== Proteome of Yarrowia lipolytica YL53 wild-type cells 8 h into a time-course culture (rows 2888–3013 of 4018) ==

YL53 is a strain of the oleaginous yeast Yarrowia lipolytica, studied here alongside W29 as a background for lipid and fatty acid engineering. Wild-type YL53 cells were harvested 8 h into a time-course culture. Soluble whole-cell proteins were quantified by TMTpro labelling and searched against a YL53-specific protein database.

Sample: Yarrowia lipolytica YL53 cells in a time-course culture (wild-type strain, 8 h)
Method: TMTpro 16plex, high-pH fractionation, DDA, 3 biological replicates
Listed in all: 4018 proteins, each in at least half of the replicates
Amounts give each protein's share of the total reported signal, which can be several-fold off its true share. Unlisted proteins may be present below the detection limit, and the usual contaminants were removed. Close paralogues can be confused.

rank,id,name,share (ppm)
2888,YALI_CBS10739_A002870.1,"Note:Similar to MST1 Threonine--tRNA ligase, mitochondrial (Saccharomyces cerevisiae (strain ATCC 204508 / S288c))",39
2889,YALI_CBS10739_D004440.1,Note:Similar to SPBC18H10.09 Uncharacterized protein C18H10.09 (Schizosaccharomyces pombe (strain 972 / ATCC 24843)),39
2890,YALI_CBS10739_F002790.1,Note:Similar to LAG1 Sphingosine N-acyltransferase LAG1 (Saccharomyces cerevisiae (strain YJM789)),39
2891,YALI_CBS10739_E015960.1,Note:Similar to VPS64 Vacuolar protein sorting-associated protein 64 (Saccharomyces cerevisiae (strain ATCC 204508 / S288c)),39
2892,BNA7,Note:Similar to BNA7 Kynurenine formamidase (Meyerozyma guilliermondii (strain ATCC 6260 / CBS 566 / DSM 6381 / JCM 1539 / NBRC 10279 / NRRL Y-324)),39
2893,YALI_CBS10739_E001630.1,Note:Protein of unknown function,39
2894,YALI_CBS10739_A001130.1,Note:Similar to syb1 Synaptobrevin homolog 1 (Schizosaccharomyces pombe (strain 972 / ATCC 24843)),39
2895,YALI_CBS10739_E017010.1,Note:Protein of unknown function,39
2896,YALI_CBS10739_E005160.1,Note:Similar to YJR142W Uncharacterized protein YJR142W (Saccharomyces cerevisiae (strain ATCC 204508 / S288c)),39
2897,YALI_CBS10739_C005830.1,Note:Protein of unknown function,39
2898,YALI_CBS10739_B004510.1,Note:Similar to PET8 Putative mitochondrial carrier protein PET8 (Eremothecium gossypii (strain ATCC 10895 / CBS 109.51 / FGSC 9923 / NRRL Y-1056)),39
2899,YALI_CBS10739_E012170.1,"Note:Similar to sdh3 Succinate dehydrogenase cytochrome B subunit, mitochondrial (Schizosaccharomyces pombe (strain 972 / ATCC 24843))",39
2900,YALI_CBS10739_D007500.1,Note:Similar to ISC1 Inositol phosphosphingolipids phospholipase C (Saccharomyces cerevisiae (strain ATCC 204508 / S288c)),39
2901,YALI_CBS10739_E016920.1,Note:Protein of unknown function,39
2902,YALI_CBS10739_E012730.1,Note:Similar to PHO91 Low-affinity phosphate transporter PHO91 (Saccharomyces cerevisiae (strain ATCC 204508 / S288c)),39
2903,YALI_CBS10739_C005520.1,Note:Similar to RER1 Protein RER1 (Saccharomyces pastorianus),39
2904,YALI_CBS10739_A000390.1,Note:Similar to ZRT3 Zinc-regulated transporter 3 (Saccharomyces cerevisiae (strain ATCC 204508 / S288c)),39
2905,YALI_CBS10739_D006880.1,Note:Similar to pcd1 Putative cytidine deaminase (Schizosaccharomyces pombe (strain 972 / ATCC 24843)),39
2906,YALI_CBS10739_F002260.1,Note:Protein of unknown function,39
2907,YALI_CBS10739_A003500.1,Note:Similar to KLP1 Kinesin heavy chain (Gibberella moniliformis),39
2908,YALI_CBS10739_E014480.1,"Note:Similar to YALI0F23595g Lon protease homolog 2, peroxisomal (Yarrowia lipolytica (strain CLIB 122 / E 150))",39
2909,YALI_CBS10739_B002450.1,Note:Protein of unknown function,39
2910,YALI_CBS10739_D002950.1,Note:Similar to ftrA High affinity iron permease ftrA (Aspergillus fumigatus (strain ATCC MYA-4609 / CBS 101355 / FGSC A1100 / Af293)),39
2911,YALI_CBS10739_A000510.1,Note:Similar to ASF1 Histone chaperone ASF1 (Yarrowia lipolytica (strain CLIB 122 / E 150)),39
2912,YALI_CBS10739_F003770.1,Note:Similar to ubi1 Ubiquitin-ribosomal protein eL40A fusion protein (Schizosaccharomyces pombe (strain 972 / ATCC 24843)),39
2913,YALI_CBS10739_F000870.1,Note:Similar to MDM1 Structural protein MDM1 (Saccharomyces cerevisiae (strain ATCC 204508 / S288c)),39
2914,YALI_CBS10739_E000540.1,Note:Protein of unknown function,39
2915,YALI_CBS10739_E011140.1,Note:Similar to srs2 ATP-dependent DNA helicase srs2 (Schizosaccharomyces pombe (strain 972 / ATCC 24843)),38
2916,YALI_CBS10739_D004160.1,Note:Similar to orc1 Origin recognition complex subunit 1 (Schizosaccharomyces pombe (strain 972 / ATCC 24843)),38
2917,YALI_CBS10739_C001020.1,Note:Similar to SUA7 Transcription initiation factor IIB (Kluyveromyces lactis (strain ATCC 8585 / CBS 2359 / DSM 70799 / NBRC 1267 / NRRL Y-1140 / WM37)),38
2918,YALI_CBS10739_C009210.1,Note:Protein of unknown function,38
2919,YALI_CBS10739_D002370.1,Note:Similar to fabG 3-oxoacyl-[acyl-carrier-protein] reductase FabG (Chlamydia trachomatis serovar D (strain ATCC VR-885 / DSM 19411 / UW-3/Cx)),38
2920,ERG27,Note:Similar to ERG27 3-keto-steroid reductase (Yarrowia lipolytica (strain CLIB 122 / E 150)),38
2921,YALI_CBS10739_E016110.1,Note:Similar to vps902 Vacuolar protein sorting-associated protein 9b (Schizosaccharomyces pombe (strain 972 / ATCC 24843)),38
2922,YALI_CBS10739_E008330.1,Note:Similar to spe2 S-adenosylmethionine decarboxylase proenzyme (Schizosaccharomyces pombe (strain 972 / ATCC 24843)),38
2923,YALI_CBS10739_E017700.1,Note:Similar to SHY1 Cytochrome oxidase assembly protein SHY1 (Saccharomyces cerevisiae (strain ATCC 204508 / S288c)),38
2924,YALI_CBS10739_C006960.2,Note:Similar to LCB5 Sphingoid long chain base kinase 5 (Saccharomyces cerevisiae (strain ATCC 204508 / S288c)),38
2925,YALI_CBS10739_B005950.1,Note:Similar to ERV2 FAD-linked sulfhydryl oxidase ERV2 (Saccharomyces cerevisiae (strain ATCC 204508 / S288c)),38
2926,YALI_CBS10739_B000930.1,Note:Similar to PIK1 Phosphatidylinositol 4-kinase PIK1 (Saccharomyces cerevisiae (strain ATCC 204508 / S288c)),38
2927,YALI_CBS10739_C010380.1,Note:Similar to pof6 F-box protein pof6 (Schizosaccharomyces pombe (strain 972 / ATCC 24843)),38
2928,YALI_CBS10739_B004580.1,Note:Similar to prp1 Pre-mRNA-splicing factor prp1 (Schizosaccharomyces pombe (strain 972 / ATCC 24843)),38
2929,YALI_CBS10739_E012100.1,Note:Protein of unknown function,38
2930,YALI_CBS10739_B001290.1,Note:Similar to fcf2 rRNA-processing protein fcf2 (Schizosaccharomyces pombe (strain 972 / ATCC 24843)),38
2931,YALI_CBS10739_F004860.1,Note:Protein of unknown function,38
2932,YALI_CBS10739_E001450.1,"Note:Similar to alg3 Dol-P-Man:Man(5)GlcNAc(2)-PP-Dol alpha-1,3-mannosyltransferase (Schizosaccharomyces pombe (strain 972 / ATCC 24843))",38
2933,YALI_CBS10739_C001560.1,Note:Similar to prp19 Pre-mRNA-processing factor 19 (Schizosaccharomyces pombe (strain 972 / ATCC 24843)),38
2934,YALI_CBS10739_E017570.1,Note:Similar to DAO1 D-amino-acid oxidase (Trigonopsis variabilis),38
2935,FMN1,Note:Similar to FMN1 Riboflavin kinase (Yarrowia lipolytica (strain CLIB 122 / E 150)),38
2936,YALI_CBS10739_D010290.1,Note:Protein of unknown function,38
2937,YALI_CBS10739_C002050.1,Note:Protein of unknown function,38
2938,YALI_CBS10739_E014760.1,Note:Similar to GCD7 Translation initiation factor eIF2B subunit beta (Saccharomyces cerevisiae (strain ATCC 204508 / S288c)),38
2939,YALI_CBS10739_B000360.1,Note:Similar to taf7 Transcription initiation factor TFIID subunit 7 (Schizosaccharomyces pombe (strain 972 / ATCC 24843)),38
2940,PPE1,Note:Similar to PPE1 Protein phosphatase methylesterase 1 (Yarrowia lipolytica (strain CLIB 122 / E 150)),38
2941,YALI_CBS10739_B005260.1,Note:Protein of unknown function,38
2942,YALI_CBS10739_E017180.1,Note:Similar to TRF5 Poly(A) RNA polymerase protein 1 (Saccharomyces cerevisiae (strain ATCC 204508 / S288c)),37
2943,YALI_CBS10739_B004380.1,Note:Similar to RER2 Dehydrodolichyl diphosphate synthase complex subunit RER2 (Saccharomyces cerevisiae (strain ATCC 204508 / S288c)),37
2944,YALI_CBS10739_A003560.1,Note:Similar to KEL3 Kelch repeat-containing protein 3 (Saccharomyces cerevisiae (strain ATCC 204508 / S288c)),37
2945,YALI_CBS10739_A000620.1,Note:Protein of unknown function,37
2946,YALI_CBS10739_E009380.1,Note:Similar to SPAC13G6.05c Uncharacterized protein C13G6.05c (Schizosaccharomyces pombe (strain 972 / ATCC 24843)),37
2947,YALI_CBS10739_C009240.1,Note:Similar to GAP2 General amino-acid permease GAP2 (Candida albicans (strain SC5314 / ATCC MYA-2876)),37
2948,YALI_CBS10739_C008970.1,Note:Similar to PBS2 MAP kinase kinase PBS2 (Saccharomyces cerevisiae (strain ATCC 204508 / S288c)),37
2949,YALI_CBS10739_F006040.1,Note:Similar to TFA2 Transcription initiation factor IIE subunit beta (Saccharomyces cerevisiae (strain ATCC 204508 / S288c)),37
2950,TFB3,Note:Similar to TFB3 RNA polymerase II transcription factor B subunit 3 (Yarrowia lipolytica (strain CLIB 122 / E 150)),37
2951,YALI_CBS10739_F009060.1,"Note:Similar to YPL109C ABC1 family protein YPL109C, mitochondrial (Saccharomyces cerevisiae (strain ATCC 204508 / S288c))",37
2952,YALI_CBS10739_E002490.1,Note:Similar to SRE1 GATA-type transcription factor SRE1 (Cochliobolus heterostrophus (strain C4 / ATCC 48331 / race T)),37
2953,RTT106,Note:Similar to RTT106 Histone chaperone RTT106 (Yarrowia lipolytica (strain CLIB 122 / E 150)),37
2954,YALI_CBS10739_F008970.1,Note:Similar to AAEL010953 Protein OPI10 homolog (Aedes aegypti),37
2955,ROT1,Note:Similar to ROT1 Protein ROT1 (Yarrowia lipolytica (strain CLIB 122 / E 150)),37
2956,YALI_CBS10739_B005730.1,Note:Similar to sem-1 Putative 26S proteasome complex subunit sem-1 (Neurospora crassa (strain ATCC 24698 / 74-OR23-1A / CBS 708.71 / DSM 1257 / FGSC 987)),37
2957,YALI_CBS10739_E002100.1,Note:Similar to RRD2 Serine/threonine-protein phosphatase 2A activator 2 (Yarrowia lipolytica (strain CLIB 122 / E 150)),37
2958,YALI_CBS10739_E013880.1,Note:Similar to Shq1 Protein SHQ1 homolog (Mus musculus),37
2959,YALI_CBS10739_E005440.1,Note:Similar to SNF5 SWI/SNF chromatin-remodeling complex subunit SNF5 (Saccharomyces cerevisiae (strain ATCC 204508 / S288c)),37
2960,YALI_CBS10739_E017030.1,Note:Protein of unknown function,37
2961,YALI_CBS10739_E004580.1,Note:Protein of unknown function,37
2962,YALI_CBS10739_C004590.1,Note:Similar to RNT1 Ribonuclease 3 (Saccharomyces cerevisiae (strain ATCC 204508 / S288c)),37
2963,YALI_CBS10739_A004450.1,,37
2964,RCF1,"Note:Similar to RCF1 Respiratory supercomplex factor 1, mitochondrial (Yarrowia lipolytica (strain CLIB 122 / E 150))",37
2965,YALI_CBS10739_C003120.1,Note:Similar to SPAC25B8.08 Dilute domain-containing protein C25B8.08 (Schizosaccharomyces pombe (strain 972 / ATCC 24843)),37
2966,YALI_CBS10739_C011530.1,Note:Protein of unknown function,37
2967,YALI_CBS10739_F006120.1,Note:Protein of unknown function,37
2968,YALI_CBS10739_D003780.1,Note:Protein of unknown function,37
2969,YALI_CBS10739_F002570.1,Note:Protein of unknown function,37
2970,YALI_CBS10739_F000770.1,Note:Similar to PKAR cAMP-dependent protein kinase regulatory subunit (Blastocladiella emersonii),36
2971,YALI_CBS10739_D009130.2,Note:Similar to UTP20 U3 small nucleolar RNA-associated protein 20 (Saccharomyces cerevisiae (strain ATCC 204508 / S288c)),36
2972,YALI_CBS10739_F004490.1,Note:Protein of unknown function,36
2973,YALI_CBS10739_F005460.1,Note:Similar to SPAC19A8.11c Uncharacterized protein C19A8.11c (Schizosaccharomyces pombe (strain 972 / ATCC 24843)),36
2974,YALI_CBS10739_A006700.1,Note:Protein of unknown function,36
2975,YALI_CBS10739_C004960.1,Note:Protein of unknown function,36
2976,YALI_CBS10739_D009450.1,Note:Protein of unknown function,36
2977,YALI_CBS10739_E004310.1,Note:Similar to RAX1 Bud site selection protein RAX1 (Saccharomyces cerevisiae (strain ATCC 204508 / S288c)),36
2978,YALI_CBS10739_E011630.1,Note:Protein of unknown function,36
2979,YALI_CBS10739_D007220.1,Note:Protein of unknown function,36
2980,YALI_CBS10739_C002260.1,Note:Protein of unknown function,36
2981,YALI_CBS10739_E008710.1,Note:Similar to SPAC823.11 Dihydrosphingosine 1-phosphate phosphatase C823.11 (Schizosaccharomyces pombe (strain 972 / ATCC 24843)),36
2982,YALI_CBS10739_C002610.1,Note:Protein of unknown function,36
2983,YALI_CBS10739_B004660.1,Note:Similar to JMJ22 Arginine-specific demethylase JMJ22 (Arabidopsis thaliana),36
2984,YALI_CBS10739_E008570.1,Note:Similar to CKB1 Casein kinase II subunit beta (Candida albicans),36
2985,YALI_CBS10739_F004890.1,Note:Protein of unknown function,36
2986,YALI_CBS10739_B003310.1,Note:Similar to cyp15 Peptidyl-prolyl cis-trans isomerase cyp15 (Rhizopus delemar (strain RA 99-880 / ATCC MYA-4621 / FGSC 9543 / NRRL 43880)),36
2987,YALI_CBS10739_E009870.1,Note:Protein of unknown function,36
2988,YALI_CBS10739_D009110.1,Note:Similar to CTS1 Endochitinase (Saccharomyces cerevisiae (strain ATCC 204508 / S288c)),36
2989,YALI_CBS10739_F008880.1,Note:Protein of unknown function,36
2990,YALI_CBS10739_B001850.1,Note:Similar to ENV7 Serine/threonine-protein kinase ENV7 (Saccharomyces cerevisiae (strain ATCC 204508 / S288c)),36
2991,YALI_CBS10739_F005910.1,Note:Similar to KCS1 Inositol hexakisphosphate kinase 1 (Saccharomyces cerevisiae (strain ATCC 204508 / S288c)),36
2992,YALI_CBS10739_E012710.1,Note:Similar to URK1 Uridine kinase (Saccharomyces cerevisiae (strain ATCC 204508 / S288c)),36
2993,YALI_CBS10739_C004300.1,Note:Protein of unknown function,36
2994,YALI_CBS10739_E012940.1,Note:Protein of unknown function,35
2995,YALI_CBS10739_F005570.1,Note:Similar to AN10560 Ino eighty subunit 1 (Emericella nidulans (strain FGSC A4 / ATCC 38163 / CBS 112.46 / NRRL 194 / M139)),35
2996,YALI_CBS10739_E001850.1,Note:Similar to OAC1 Mitochondrial oxaloacetate transport protein (Saccharomyces cerevisiae (strain ATCC 204508 / S288c)),35
2997,YALI_CBS10739_E001650.1,Note:Protein of unknown function,35
2998,vps28,Note:Similar to VPS28 Vacuolar protein sorting-associated protein 28 (Saccharomyces cerevisiae (strain ATCC 204508 / S288c)),35
2999,YALI_CBS10739_E015840.1,Note:Similar to hapE 4-hydroxyacetophenone monooxygenase (Pseudomonas fluorescens),35
3000,YALI_CBS10739_D004750.1,Note:Similar to HIR3 Histone transcription regulator 3 homolog (Yarrowia lipolytica (strain CLIB 122 / E 150)),35
3001,YALI_CBS10739_D004520.1,Note:Similar to YML020W Uncharacterized protein YML020W (Saccharomyces cerevisiae (strain ATCC 204508 / S288c)),35
3002,YALI_CBS10739_E007300.1,Note:Protein of unknown function,35
3003,YALI_CBS10739_F005340.1,Note:Similar to Os01g0164600 Probable protein phosphatase 2C 1 (Oryza sativa subsp. japonica),35
3004,YALI_CBS10739_E009620.1,Note:Similar to FCF1 rRNA-processing protein FCF1 (Saccharomyces cerevisiae (strain ATCC 204508 / S288c)),35
3005,YALI_CBS10739_C010660.1,Note:Protein of unknown function,35
3006,YALI_CBS10739_F008920.1,"Note:Similar to cgs2 3',5'-cyclic-nucleotide phosphodiesterase (Schizosaccharomyces pombe (strain 972 / ATCC 24843))",35
3007,YALI_CBS10739_D006370.1,Note:Protein of unknown function,35
3008,YALI_CBS10739_C004060.1,Note:Similar to ada Bifunctional transcriptional activator/DNA repair enzyme Ada (Escherichia coli (strain K12)),35
3009,YALI_CBS10739_E013960.1,Note:Protein of unknown function,35
3010,YALI_CBS10739_C009030.1,Note:Similar to ERG12 Mevalonate kinase (Candida albicans (strain SC5314 / ATCC MYA-2876)),35
3011,YALI_CBS10739_D006250.1,Note:Protein of unknown function,35
3012,SRB6,Note:Similar to SRB6 Mediator of RNA polymerase II transcription subunit 22 (Yarrowia lipolytica (strain CLIB 122 / E 150)),35
3013,YALI_CBS10739_E005750.1,Note:Similar to vsp-5 Sorting nexin-4 (Neurospora crassa (strain ATCC 24698 / 74-OR23-1A / CBS 708.71 / DSM 1257 / FGSC 987)),35